**DHRS11 Dehydrogenase/reductase 11, Equus caballus**

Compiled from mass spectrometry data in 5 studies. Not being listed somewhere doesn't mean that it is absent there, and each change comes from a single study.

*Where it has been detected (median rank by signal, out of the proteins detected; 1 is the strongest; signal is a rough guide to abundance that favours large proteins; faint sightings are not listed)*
• right ventricle	#330 of 4600 (1 study)
• right atrium	#310 of 3900 (2 studies, 280 to 340)
• left ventricle	#310 of 3600 (2 studies, 300 to 320)
• left atrium	#320 of 3100 (3 studies, 310 to 360)
• articular cartilage	#800 of 3000 (1 study)
• superficial digital flexor tendon	#2000 of 4600 (1 study)
• common digital extensor tendon	#2000 of 3800 (1 study)
• deep digital flexor tendon	#2200 of 3900 (1 study)